Uncharacterized trans-sulfuration enzyme C23A1.14c (SPAC23A1.14c) in Schizosaccharomyces pombe

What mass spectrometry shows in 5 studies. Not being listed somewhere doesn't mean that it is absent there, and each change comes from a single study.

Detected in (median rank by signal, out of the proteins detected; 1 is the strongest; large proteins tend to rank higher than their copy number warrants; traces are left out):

• cultured cells  no. 1100 of 2400 (3 studies, 670 to 1400)

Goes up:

• thiamine (3 h, slp1 repression) vs no thiamine (3 h), in fission yeast p41-nmt1:slp1 cells grown in EMM: 1.8x (n=4)
• thiamine (4 h, slp1 repression) vs 0 h, in fission yeast p41-nmt1:slp1 cells grown in EMM: 2x (n=4)
• thiamine (5 h, slp1 repression) vs 0 h, in fission yeast p41-nmt1:slp1 cells grown in EMM: 2.1x (n=4)
• thiamine (6 h, slp1 repression) vs 0 h, in fission yeast p41-nmt1:slp1 cells grown in EMM: 2.2x (n=4)
• phosphate-free medium for 4 h vs before starvation, in Schizosaccharomyces pombe whole-cell lysates: 1.7x
• phosphate-free medium for 8 h vs before starvation, in Schizosaccharomyces pombe whole-cell lysates: 2.1x
• phosphate-free medium for 12 h vs before starvation, in Schizosaccharomyces pombe whole-cell lysates: 2.3x
• phosphate-free medium for 24 h vs before starvation, in Schizosaccharomyces pombe whole-cell lysates: 2.4x
• phosphate starvation for 12 h vs phosphate-replete medium, in culture medium of Schizosaccharomyces pombe cells grown in defined synthetic medium for 12 h: 2.3x (n=3)